Title: Homo sapiens Transmembrane 4 L6 family member 4 (TM4SF4) [P48230]

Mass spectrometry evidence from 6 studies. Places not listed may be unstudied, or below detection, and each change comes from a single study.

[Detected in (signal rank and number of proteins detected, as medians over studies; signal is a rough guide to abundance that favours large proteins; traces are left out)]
AsPC-1 cells [#2800 of 6700 (1 study)]
hepatocytes [#3000 of 5100 (1 study)]
HPAC cells [#3400 of 6100 (1 study)]
A549 cells [#5000 of 7800 (2 studies, 4700 to 5300)]

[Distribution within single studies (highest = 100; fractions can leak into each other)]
PANC-1 cells 100, MIA PaCa-2 cells 80, AsPC-1 cells 57, HPAC cells 33
fractions of neural stem cells: cytosol 100, whole 44, nucleus 25

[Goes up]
gefitinib-resistant HCC827/GR vs parental HCC827, in human HCC827 lung adenocarcinoma cells: quantified only in GR resistant (n=3)

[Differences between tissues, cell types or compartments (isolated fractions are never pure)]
hepatic stellate cells vs hepatocytes, in Homo sapiens: 8.9x lower (n=3)
liver sinusoidal endothelial cells vs hepatocytes, in Homo sapiens: quantified only in Hepatocytes (n=3)
nucleus vs cytosol, in human neural stem cells: 3.8x lower (n=4)